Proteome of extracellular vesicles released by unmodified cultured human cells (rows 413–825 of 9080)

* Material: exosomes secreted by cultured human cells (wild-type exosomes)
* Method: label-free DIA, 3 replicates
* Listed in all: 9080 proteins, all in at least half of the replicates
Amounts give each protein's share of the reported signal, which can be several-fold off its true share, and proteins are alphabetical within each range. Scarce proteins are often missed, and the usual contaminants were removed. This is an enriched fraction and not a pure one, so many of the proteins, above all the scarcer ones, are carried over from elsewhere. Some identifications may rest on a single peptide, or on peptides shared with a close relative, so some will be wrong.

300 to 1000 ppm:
* AARS1 – Alanine--tRNA ligase, cytoplasmic
* ACO1 – Cytoplasmic aconitate hydratase
* ACTR3 – Actin-related protein 3
* ADH5 – Alcohol dehydrogenase class-3
* ADSL – Adenylosuccinate lyase
* AIMP2 – Aminoacyl tRNA synthase complex-interacting multifunctional protein 2
* ALDH7A1 – Alpha-aminoadipic semialdehyde dehydrogenase
* ALDH9A1 – 4-trimethylaminobutyraldehyde dehydrogenase
* AP2A1 – AP-2 complex subunit alpha-1
* AP2B1 – AP-2 complex subunit beta
* AP2M1 – AP-2 complex subunit mu
* APEH – Acylamino-acid-releasing enzyme
* APEX1 – DNA repair nuclease/redox regulator APEX1
* APP – Amyloid-beta precursor protein
* ARF4 – ADP-ribosylation factor 4
* ARMC8 – Armadillo repeat-containing protein 8
* ARPC3 – Actin-related protein 2/3 complex subunit 3
* ARPC4 – Actin-related protein 2/3 complex subunit 4
* ATP1B3 – Sodium/potassium-transporting ATPase subunit beta-3
* ATP6V0D1 – V-type proton ATPase subunit d 1
* B4GAT1 – Beta-1,4-glucuronyltransferase 1
* BIRC6 – Dual E2 ubiquitin-conjugating enzyme/E3 ubiquitin-protein ligase BIRC6
* BLVRA – Biliverdin reductase A
* BTF3L4 – Transcription factor BTF3 homolog 4
* BYSL – Bystin
* BZW1 – eIF5-mimic protein 2
* BZW2 – eIF5-mimic protein 1
* CACNG6 – Voltage-dependent calcium channel gamma-6 subunit
* CACYBP – Calcyclin-binding protein
* CAMK2D – Calcium/calmodulin-dependent protein kinase type II subunit delta
* CAPZB – F-actin-capping protein subunit beta
* CBS – Cystathionine beta-synthase
* CD151 – CD151 antigen
* CDC37 – Hsp90 co-chaperone Cdc37
* CDK2 – Cyclin-dependent kinase 2
* CFL1 – Cofilin-1
* CLTA – Clathrin light chain A
* CLTB – Clathrin light chain B
* CLUH – Clustered mitochondria protein homolog
* CMTR1 – Cap-specific mRNA (nucleoside-2'-O-)-methyltransferase 1
* CNP – 2',3'-cyclic-nucleotide 3'-phosphodiesterase
* COPB1 – Coatomer subunit beta
* COPB2 – Coatomer subunit beta'
* COPG1 – Coatomer subunit gamma-1
* COPG2 – Coatomer subunit gamma-2
* CPNE3 – Copine-3
* CPSF3 – Cleavage and polyadenylation specificity factor subunit 3
* CSNK1A1 – Casein kinase I isoform alpha
* CTNNBL1 – Beta-catenin-like protein 1
* CTSF – Cathepsin F
* DCHS1 – Protocadherin-16
* DCTN3 – Dynactin subunit 3
* DDX17 – Probable ATP-dependent RNA helicase DDX17
* DDX46 – Probable ATP-dependent RNA helicase DDX46
* DERA – Deoxyribose-phosphate aldolase
* DIS3 – Exosome complex exonuclease RRP44
* DNAJA1 – DnaJ homolog subfamily A member 1
* DNAJA2 – DnaJ homolog subfamily A member 2
* DNM1L – Dynamin-1-like protein
* DNM2 – Dynamin-2
* DNPEP – Aspartyl aminopeptidase
* ECPAS – Proteasome adapter and scaffold protein ECM29
* EIF3H – Eukaryotic translation initiation factor 3 subunit H
* EIF4E – Eukaryotic translation initiation factor 4E
* EIF4G1 – Eukaryotic translation initiation factor 4 gamma 1
* ELP1 – Elongator complex protein 1
* ELP3 – Elongator complex protein 3
* EMILIN2 – EMILIN-2
* EML4 – Echinoderm microtubule-associated protein-like 4
* EPB41L3 – Band 4.1-like protein 3
* EPRS1 – Bifunctional glutamate/proline--tRNA ligase
* F11R – Junctional adhesion molecule A
* FARSB – Phenylalanine--tRNA ligase beta subunit
* FBLN2 – Fibulin-2
* FLNB – Filamin-B
* FZD7 – Frizzled-7
* G3BP1 – Ras GTPase-activating protein-binding protein 1
* G6PD – Glucose-6-phosphate 1-dehydrogenase
* GLRX3 – Glutaredoxin-3
* GOLM1 – Golgi membrane protein 1
* GPX1 – Glutathione peroxidase 1
* GPX4 – Phospholipid hydroperoxide glutathione peroxidase GPX4
* GSTP1 – Glutathione S-transferase P
* H1-2 – Histone H1.2
* HAUS6 – HAUS augmin-like complex subunit 6
* HLA-C – HLA class I histocompatibility antigen, C alpha chain
* HNRNPA2B1 – Heterogeneous nuclear ribonucleoproteins A2/B1
* HNRNPH1 – Heterogeneous nuclear ribonucleoprotein H
* HNRNPL – Heterogeneous nuclear ribonucleoprotein L
* HSPA4L – Heat shock 70 kDa protein 4L
* HSPB1 – Heat shock protein beta-1
* HTRA3 – Serine protease HTRA3
* IDI1 – Isopentenyl-diphosphate Delta-isomerase 1
* IGF2R – Cation-independent mannose-6-phosphate receptor
* IRS4 – Insulin receptor substrate 4
* IST1 – IST1 homolog
* KARS1 – Lysine--tRNA ligase
* KLC4 – Kinesin light chain 4
* LARP1 – La-related protein 1
* LARS1 – Leucine--tRNA ligase, cytoplasmic
* LMAN2 – Vesicular integral-membrane protein VIP36
* LRRC40 – Leucine-rich repeat-containing protein 40
* MAGED1 – Melanoma-associated antigen D1
* MAGED2 – Melanoma-associated antigen D2
* MAN1A1 – Mannosyl-oligosaccharide 1,2-alpha-mannosidase IA
* MAP1B – Microtubule-associated protein 1B
* MAPRE1 – Microtubule-associated protein RP/EB family member 1
* MAT2B – Methionine adenosyltransferase 2 subunit beta
* MBTPS1 – Membrane-bound transcription factor site-1 protease
* MDN1 – Midasin
* MMP11 – Stromelysin-3
* MTOR – Serine/threonine-protein kinase mTOR
* MTR – Methionine synthase
* MTREX – Exosome RNA helicase MTR4
* MYH10 – Myosin-10
* MYH9 – Myosin-9
* MYL6B – Myosin light chain 6B
* NACA – Nascent polypeptide-associated complex subunit alpha, muscle-specific form
* NAP1L1 – Nucleosome assembly protein 1-like 1
* NCAPH – Condensin complex subunit 2
* NCL – Nucleolin
* NEFM – Neurofilament medium polypeptide
* NEK4 – Serine/threonine-protein kinase Nek4
* NEK9 – Serine/threonine-protein kinase Nek9
* NME2 – Nucleoside diphosphate kinase B
* NOB1 – RNA-binding protein NOB1
* NUP93 – Nuclear pore complex protein Nup93
* OTUB1 – Ubiquitin thioesterase OTUB1
* P3H1 – Prolyl 3-hydroxylase 1
* P4HB – Protein disulfide-isomerase
* PAAF1 – Proteasomal ATPase-associated factor 1
* PAICS – Bifunctional phosphoribosylaminoimidazole carboxylase/phosphoribosylaminoimidazole succinocarboxamide synthetase
* PAPOLA – Poly(A) polymerase alpha
* PCOLCE2 – Procollagen C-endopeptidase enhancer 2
* PDGFC – Platelet-derived growth factor C
* PDIA3 – Protein disulfide-isomerase A3
* PFAS – Phosphoribosylformylglycinamidine synthase
* PFKM – ATP-dependent 6-phosphofructokinase, muscle type
* PFKP – ATP-dependent 6-phosphofructokinase, platelet type
* PGD – 6-phosphogluconate dehydrogenase, decarboxylating
* PGM3 – Phosphoacetylglucosamine mutase
* PGP – Glycerol-3-phosphate phosphatase
* PGRMC1 – Membrane-associated progesterone receptor component 1
* POLR1C – DNA-directed RNA polymerases I and III subunit RPAC1
* PPFIBP1 – Liprin-beta-1
* PPIB – Peptidyl-prolyl cis-trans isomerase B
* PPP6C – Serine/threonine-protein phosphatase 6 catalytic subunit
* PRDX1 – Peroxiredoxin-1
* PRDX6 – Peroxiredoxin-6
* PRKAR2A – cAMP-dependent protein kinase type II-alpha regulatory subunit
* PRMT1 – Protein arginine N-methyltransferase 1
* PRPF19 – Pre-mRNA-processing factor 19
* PRSS23 – Serine protease 23
* PSMC4 – 26S proteasome regulatory subunit 6B
* PSMD4 – 26S proteasome non-ATPase regulatory subunit 4
* QARS1 – Glutamine--tRNA ligase
* RAB10 – Ras-related protein Rab-10
* RAB11B – Ras-related protein Rab-11B
* RAB1B – Ras-related protein Rab-1B
* RAB3GAP2 – Rab3 GTPase-activating protein non-catalytic subunit
* RAB43 – Ras-related protein Rab-43
* RAB7A – Ras-related protein Rab-7a
* RABL6 – Rab-like protein 6
* RAC1 – Ras-related C3 botulinum toxin substrate 1
* RACGAP1 – Rac GTPase-activating protein 1
* RANGAP1 – Ran GTPase-activating protein 1
* RCC2 – Protein RCC2
* RPA1 – Replication protein A 70 kDa DNA-binding subunit
* RPL23A – Large ribosomal subunit protein uL23
* RPL3 – Large ribosomal subunit protein uL3
* RPL31 – Large ribosomal subunit protein eL31
* RPL39/RPL39P5 – Large ribosomal subunit protein eL39
* RPS14 – Small ribosomal subunit protein uS11
* RPS29 – Small ribosomal subunit protein uS14
* RTN4 – Reticulon-4
* SAAL1 – Protein SAAL1
* SBDS – Ribosome maturation protein SBDS
* SEC23A – Protein transport protein Sec23A
* SEC24C – Protein transport protein Sec24C
* SEPTIN9 – Septin-9
* SF3A1 – Splicing factor 3A subunit 1
* SF3A3 – Splicing factor 3A subunit 3
* SFPQ – Splicing factor, proline- and glutamine-rich
* SHPK – Sedoheptulokinase
* SKP1 – S-phase kinase-associated protein 1
* SMC2 – Structural maintenance of chromosomes protein 2
* SNRNP200 – U5 small nuclear ribonucleoprotein 200 kDa helicase
* SPAG9 – C-Jun-amino-terminal kinase-interacting protein 4
* SPTBN1 – Spectrin beta chain, non-erythrocytic 1
* SRRT – Serrate RNA effector molecule homolog
* SRSF3 – Serine/arginine-rich splicing factor 3
* STUB1 – E3 ubiquitin-protein ligase CHIP
* STXBP3 – Syntaxin-binding protein 3
* SULF2 – Extracellular sulfatase Sulf-2
* THOP1 – Thimet oligopeptidase
* TIMP1 – Metalloproteinase inhibitor 1
* TP53BP1 – TP53-binding protein 1
* TPI1 – Triosephosphate isomerase
* TTC21A – Tetratricopeptide repeat protein 21A
* TUBB6 – Tubulin beta-6 chain
* UBA2 – SUMO-activating enzyme subunit 2
* UBE2D3/UBE2D2 – Ubiquitin-conjugating enzyme E2 D3
* UGP2 – UTP--glucose-1-phosphate uridylyltransferase
* UMPS – Uridine 5'-monophosphate synthase
* UNC45A – Protein unc-45 homolog A
* USP15 – Ubiquitin carboxyl-terminal hydrolase 15
* UXS1 – UDP-glucuronic acid decarboxylase 1
* WDR1 – WD repeat-containing protein 1
* WNK1 – Serine/threonine-protein kinase WNK1
* YES1 – Tyrosine-protein kinase Yes
* YWHAG – 14-3-3 protein gamma

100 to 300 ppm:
* ABCE1 – ATP-binding cassette sub-family E member 1
* ACAN – Aggrecan core protein
* ACTR1A – Alpha-centractin
* ACTR2 – Actin-related protein 2
* AGL – Glycogen debranching enzyme
* AHSA1 – Activator of 90 kDa heat shock protein ATPase homolog 1
* AKAP12 – A-kinase anchor protein 12
* AKR7A2 – Aflatoxin B1 aldehyde reductase member 2
* ALDH16A1 – Aldehyde dehydrogenase family 16 member A1
* ANAPC1 – Anaphase-promoting complex subunit 1
* ANXA11 – Annexin A11
* ANXA5 – Annexin A5
* AP2S1 – AP-2 complex subunit sigma
* AP3B1 – AP-3 complex subunit beta-1
* AP3M1 – AP-3 complex subunit mu-1
* ARF3 – ADP-ribosylation factor 3
* ARFGEF1 – Brefeldin A-inhibited guanine nucleotide-exchange protein 1
* ARHGEF1 – Rho guanine nucleotide exchange factor 1
* ARPC1A – Actin-related protein 2/3 complex subunit 1A
* ATP5F1B – ATP synthase F(1) complex subunit beta, mitochondrial
* ATP6V1A – V-type proton ATPase catalytic subunit A
* ATRN – Attractin
* ATXN10 – Ataxin-10
* B3GAT3 – Galactosylgalactosylxylosylprotein 3-beta-glucuronosyltransferase 3
* CAPN1 – Calpain-1 catalytic subunit
* CD9 – CD9 antigen
* CDC123 – Translation initiation factor eIF2 assembly protein
* CDC42 – Cell division control protein 42 homolog
* CDK5 – Cyclin-dependent kinase 5
* CHMP4B – Charged multivesicular body protein 4b
* CHORDC1 – Cysteine and histidine-rich domain-containing protein 1
* CLSTN1 – Calsyntenin-1
* CNTN1 – Contactin-1
* COPS3 – COP9 signalosome complex subunit 3
* COPS7A – COP9 signalosome complex subunit 7a
* COPS8 – COP9 signalosome complex subunit 8
* CPNE8 – Copine-8
* CPSF1 – Cleavage and polyadenylation specificity factor subunit 1
* CRTAP – Cartilage-associated protein
* CSPG4 – Chondroitin sulfate proteoglycan 4
* CTPS2 – CTP synthase 2
* CUL4A – Cullin-4A
* CYFIP1 – Cytoplasmic FMR1-interacting protein 1
* CYTH1 – Cytohesin-1
* DCTN4 – Dynactin subunit 4
* DDX19A – ATP-dependent RNA helicase DDX19A
* DHX15 – ATP-dependent RNA helicase DHX15
* DICER1 – Endoribonuclease Dicer
* DNAAF10 – Dynein axonemal assembly factor 10
* DPYSL2 – Dihydropyrimidinase-related protein 2
* DRG1 – Developmentally-regulated GTP-binding protein 1
* ECHDC1 – Ethylmalonyl-CoA decarboxylase
* EEF1E1 – Eukaryotic translation elongation factor 1 epsilon-1
* EFL1 – Elongation factor-like GTPase 1
* EGFL7 – Epidermal growth factor-like protein 7
* EHD4 – EH domain-containing protein 4
* EIF2AK2 – Interferon-induced, double-stranded RNA-activated protein kinase
* EIF2B3 – Translation initiation factor eIF2B subunit gamma
* EIF2S1 – Eukaryotic translation initiation factor 2 subunit 1
* EIF4G2 – Eukaryotic translation initiation factor 4 gamma 2
* EMILIN3 – EMILIN-3
* EZR – Ezrin
* FANCI – Fanconi anemia group I protein
* FLII – Protein flightless-1 homolog
* FLNC – Filamin-C
* FTO – Alpha-ketoglutarate-dependent dioxygenase FTO
* FUCA2 – Plasma alpha-L-fucosidase
* GANAB – Neutral alpha-glucosidase AB
* GBF1 – Golgi-specific brefeldin A-resistance guanine nucleotide exchange factor 1
* GET3 – ATPase GET3
* GNA13 – Guanine nucleotide-binding protein subunit alpha-13
* GNAS – Guanine nucleotide-binding protein G(s) subunit alpha isoforms short
* GNB1 – Guanine nucleotide-binding protein G(I)/G(S)/G(T) subunit beta-1
* GTF2I – General transcription factor II-I
* H2AX – Histone H2AX
* HAT1 – Histone acetyltransferase type B catalytic subunit
* HDLBP – Vigilin
* HECTD3 – E3 ubiquitin-protein ligase HECTD3
* HGH1 – Protein HGH1 homolog
* HMCN1 – Hemicentin-1
* HNRNPAB – Heterogeneous nuclear ribonucleoprotein A/B
* HNRNPUL2 – Heterogeneous nuclear ribonucleoprotein U-like protein 2
* HSPA13 – Heat shock 70 kDa protein 13
* HSPD1 – 60 kDa heat shock protein, mitochondrial
* HSPG2 – Basement membrane-specific heparan sulfate proteoglycan core protein
* HTT – Huntingtin
* IQGAP3 – Ras GTPase-activating-like protein IQGAP3
* IRX3 – Iroquois-class homeodomain protein IRX-3
* ISOC1 – Isochorismatase domain-containing protein 1
* ITGB1 – Integrin beta-1
* ITM2B – Integral membrane protein 2B
* KIFBP – KIF-binding protein
* KLC1 – Kinesin light chain 1
* KTN1 – Kinectin
* LAMA2 – Laminin subunit alpha-2
* LANCL1 – Glutathione S-transferase LANCL1
* LAP3 – Cytosol aminopeptidase
* LCP1 – Plastin-2
* LRP1 – Prolow-density lipoprotein receptor-related protein 1
* MAEA – E3 ubiquitin-protein transferase MAEA
* MAPK3 – Mitogen-activated protein kinase 3
* MARS1 – Methionine--tRNA ligase, cytoplasmic
* MAT2A – S-adenosylmethionine synthase isoform type-2
* MBD4 – Methyl-CpG-binding domain protein 4
* MCTS1 – Malignant T-cell-amplified sequence 1
* MDK – Midkine
* MON2 – Protein MON2 homolog
* MOXD1 – DBH-like monooxygenase protein 1
* MSH2 – DNA mismatch repair protein Msh2
* NAE1 – NEDD8-activating enzyme E1 regulatory subunit
* NCKAP1 – Nck-associated protein 1
* NELL2 – Protein kinase C-binding protein NELL2
* NEU1 – Sialidase-1
* NGLY1 – Peptide-N(4)-(N-acetyl-beta-glucosaminyl)asparagine amidase
* NOTCH3 – Neurogenic locus notch homolog protein 3
* OAF – Out at first protein homolog
* OSBPL9 – Oxysterol-binding protein-related protein 9
* PAFAH1B1 – Platelet-activating factor acetylhydrolase IB subunit beta
* PALS2 – Protein PALS2
* PCSK5 – Proprotein convertase subtilisin/kexin type 5
* PCSK6 – Proprotein convertase subtilisin/kexin type 6
* PDCD6 – Programmed cell death protein 6
* PDE12 – 2',5'-phosphodiesterase 12
* PFKL – ATP-dependent 6-phosphofructokinase, liver type
* PKN1 – Serine/threonine-protein kinase N1
* PLA2G7 – Platelet-activating factor acetylhydrolase
* PLOD1 – Procollagen-lysine,2-oxoglutarate 5-dioxygenase 1
* PODXL2 – Podocalyxin-like protein 2
* PPP1CC – Serine/threonine-protein phosphatase PP1-gamma catalytic subunit
* PREP – Prolyl endopeptidase
* PRKAR1A – cAMP-dependent protein kinase type I-alpha regulatory subunit
* PRMT3 – Protein arginine N-methyltransferase 3
* PSAT1 – Phosphoserine aminotransferase
* PTPA – Serine/threonine-protein phosphatase 2A activator
* PYGL – Glycogen phosphorylase, liver form
* QNG1 – Queuosine 5'-phosphate N-glycosylase/hydrolase
* QSOX1 – Sulfhydryl oxidase 1
* RAF1 – RAF proto-oncogene serine/threonine-protein kinase
* RANBP1 – Ran-specific GTPase-activating protein
* RANBP10 – Ran-binding protein 10
* RAP2C – Ras-related protein Rap-2c
* RHOC – Rho-related GTP-binding protein RhoC
* RIC8A – Chaperone Ric-8A
* RIN1 – Ras and Rab interactor 1
* ROCK2 – Rho-associated protein kinase 2
* RPA2 – Replication protein A 32 kDa subunit
* RPL35A – Large ribosomal subunit protein eL33
* RRM1 – Ribonucleoside-diphosphate reductase large subunit
* RRP9 – U3 small nucleolar RNA-interacting protein 2
* RTCA – RNA 3'-terminal phosphate cyclase
* SARM1 – NAD(+) hydrolase SARM1
* SCARB1 – Scavenger receptor class B member 1
* SEC23IP – SEC23-interacting protein
* SKIC3 – Superkiller complex protein 3
* SKIC8 – Superkiller complex protein 8
* SLC39A10 – Zinc transporter ZIP10
* SLC4A1AP – Kanadaptin
* SLC7A1 – High affinity cationic amino acid transporter 1
* SLIT2 – Slit homolog 2 protein
* SMU1 – WD40 repeat-containing protein SMU1
* SNRPA1 – U2 small nuclear ribonucleoprotein A'
* SNRPD2 – Small nuclear ribonucleoprotein Sm D2
* SNRPE – Small nuclear ribonucleoprotein E
* SNX4 – Sorting nexin-4
* SRP68 – Signal recognition particle subunit SRP68
* SRP72 – Signal recognition particle subunit SRP72
* SRSF7 – Serine/arginine-rich splicing factor 7
* SSB – Lupus La protein
* SSBP1 – Single-stranded DNA-binding protein, mitochondrial
* STAT1 – Signal transducer and activator of transcription 1-alpha/beta
* STRN3 – Striatin-3
* SYNCRIP – Heterogeneous nuclear ribonucleoprotein Q
* TAGLN2 – Transgelin-2
* TBC1D15 – TBC1 domain family member 15
* TBCD – Tubulin-specific chaperone D
* TBCE – Tubulin-specific chaperone E
* TELO2 – Telomere length regulation protein TEL2 homolog
* TIMP3 – Metalloproteinase inhibitor 3
* TNPO2 – Transportin-2
* TOMM34 – Mitochondrial import receptor subunit TOM34
* TPP2 – Tripeptidyl-peptidase 2
* TSPAN3 – Tetraspanin-3
* TXN – Thioredoxin
* U2AF2 – Splicing factor U2AF 65 kDa subunit
* UBE2O – (E3-independent) E2 ubiquitin-conjugating enzyme
* UBL4A – Ubiquitin-like protein 4A
* UBR5 – E3 ubiquitin-protein ligase UBR5
* UCHL1 – Ubiquitin carboxyl-terminal hydrolase isozyme L1
* USP10 – Ubiquitin carboxyl-terminal hydrolase 10
* USP14 – Ubiquitin carboxyl-terminal hydrolase 14
* USP5 – Ubiquitin carboxyl-terminal hydrolase 5
* USP7 – Ubiquitin carboxyl-terminal hydrolase 7
* VAC14 – Protein VAC14 homolog
* VIRMA – Protein virilizer homolog
* VPS37C – Vacuolar protein sorting-associated protein 37C
* VPS4A – Vacuolar protein sorting-associated protein 4A
* WDR12 – Ribosome biogenesis protein WDR12
* WDR91 – WD repeat-containing protein 91
* XPNPEP1 – Xaa-Pro aminopeptidase 1
* XPOT – Exportin-T
* YBX1 – Y-box-binding protein 1
* YWHAH – 14-3-3 protein eta